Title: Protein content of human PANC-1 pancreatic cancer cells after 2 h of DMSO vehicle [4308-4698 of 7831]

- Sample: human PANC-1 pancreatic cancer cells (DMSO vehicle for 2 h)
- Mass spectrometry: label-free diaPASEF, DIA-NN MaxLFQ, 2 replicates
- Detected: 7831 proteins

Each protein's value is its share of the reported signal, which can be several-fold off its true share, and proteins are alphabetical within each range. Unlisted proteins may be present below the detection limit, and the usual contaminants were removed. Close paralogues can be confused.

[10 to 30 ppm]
AACS; ACAD8; ACADS; ACBD6; ACOT8; ACTR3B; AFG2B; AGFG2; AK4; ALDH16A1; ALDH1L2; ANAPC10.
ANK1; ARB2A; ARFIP2; ARHGAP11A; ARHGAP35; ARHGEF16; ARIH2; ARK2N; ARMCX3; AS3MT; ASAH1; ASAP1.
ASS1; ATM; ATP6V1D; ATPAF2; ATRX; BAZ1A; BCKDHB; BICD1; BLOC1S5; BLTP3B; BORCS6; BPGM.
BPTF; BRMS1; BTAF1; BTN2A1; C17orf75; C7orf25; CAMSAP2; CASP2; CCDC51; CCDC88A; CCDC91; CCNA2.
CCNB2; CCNH; CCNK; CCNYL1; CD40; CD63; CD99; CDC42EP1; CDC42EP4; CDH1; CDK12; CELF2.
CENPA; CENPE; CENPH; CHD1; CLASP2; CLCN7; CLIP2; CLMN; CNOT4; CNPY4; CNTNAP1; COG2.
COG5; COG7; COQ3; COQ6; CORO1A; CPNE7; CREBBP; CRYBG3; CST3; CTH; CTSS; CYP1B1.
DDX31; DDX51; DHX57; DLGAP4; DNAJB4; DNAJC21; DPH1; DSG2; DUS3L; DUSP11; DUSP23; EDEM3.
EHBP1; EHHADH; EOGT; EPB41L5; EPM2AIP1; EPPK1; EPS8L1; ERCC3; ERCC4; ERGIC3; EXOC8; FADS1.
FAM120C; FAM234A; FAM76B; FAM83H; FBXO22; FIS1; FLVCR1; FMC1; FNBP4; GAA; GALT; GCC1.
GDAP2; GHDC; GLB1; GLE1; GMEB2; GNPDA2; GOLGA5; GPBP1L1; GRAMD1A; GRPEL2; GTF2E1; GTF2H1.
GTF3C6; GUK1; GXYLT1; GYS1; HACL1; HAUS8; HDAC3; HDAC6; HDHD2; HIRIP3; HOOK3; HPS6.
HSPA1L; HSPG2; HTRA2; HUS1; IFI30; INPPL1; INTS1; INTS10; INTS4; IRAK4; IRF3; ITPR2.
JUN; KCTD10; KDM5C; KEAP1; KHDRBS3; KIAA1143; KIF21A; KLHL7; LARS2; LMAN2L; LRP8; LRRC42.
LRRC8E; LRSAM1; MACROH2A2; MALT1; MAN2B1; MAP2K4; MAP3K10; MAP3K2; MAP7D2; MAPK8; MBD2; MCUR1.
MDP1; ME3; MED4; MED8; MELK; MFF; MGAT1; MICOS10; MID1; MITF; MKLN1; MKRN2.
MLST8; MMTAG2; MON2; MOSPD1; MPC2; MRM1; MTFR1; MTIF3; MTO1; MTRR; NAA20; NAA35.
NACC1; NADK2; NARS2; NCAPG2; NCAPH2; NCKIPSD; NCOA7; NDUFAF8; NELFCD; NEPRO; NFAT5; NFIC.
NGEF; NGRN; NHSL3; NISCH; NKAP; NMRAL1; NRBF2; NRF1; NSMCE2; NT5C3B; NT5DC2; NUP42.
OARD1; OCC1; PAAT; PABIR2; PANK4; PARP14; PARVB; PCID2; PCIF1; PFKFB2; PIGS; PIK3C2A.
PIMREG; PIP5K1A; PKP3; PLCB3; PLEKHF2; PLXNA3; PNISR; POGZ; POLR1H; POLR3K; PPM1A; PPOX.
PPP1R14B; PPP1R21; PRKCD; PRPF38B; PRR11; PRRC2B; PTPMT1; PTPRJ; PVR; PWP2; PYGO2; RAB2B.
RAB3B; RAB9A; RAD18; RAD23A; RAD51; RAD9A; RANBP10; RASAL2; RBM12B; RBM38; RBM4B; RBPJ.
RGPD5; RHBDF2; RIDA; RIOK1; RNF146; RP9; RPAP1; RPP14; RPP25L; RPS6KA5; RPS6KB2; RPUSD3.
RRAS2; RSRC1; SAAL1; SAP130; SCFD2; SCRN3; SDC1; SDHAF2; SDSL; SELENOM; SELENOO; SERPINB9.
SGPP1; SHPRH; SIPA1L3; SMAD4; SMC5; SMG8; SNX19; SPARC; SPC25; SPIRE1; SPOUT1; SPRYD7.
SPTY2D1; SSH3; STAMBPL1; STARD3NL; STK32C; STK38; STX18; STXBP5; SUGP2; SUN2; SYNGR2; TAB2.
TACC1; TAOK2; TBC1D22A; TBC1D5; TBCK; TDRKH; TERF2IP; TFDP1; THADA; THEM4; TIMELESS; TIMM29.
TMED5; TMEM11; TMEM115; TMEM120A; TMEM14C; TMEM165; TMEM201; TMEM209; TMEM33; TMEM70; TMLHE; TOR1B.
TOR4A; TPRG1L; TRAPPC12; TRMT2A; TRMT5; TSPAN15; TSPYL1; TUT1; UBAP1; UBE2D1; UBE2J2; UBE2Q1.
UBP1; UIMC1; UQCC1; UQCC6; USF2; USP13; USP3; USP36; VIRMA; VMA12; VMA22; VPS13A.
VPS18; VPS33B; VPS41; WDCP; YIPF3; YIPF6; YJU2; YPEL5; YTHDF1; ZBTB7A; ZC3H18; ZC3H7A.
ZFAND6; ZFP91; ZMAT2; ZMYM1; ZNF195; ZNF280C; ZNF609.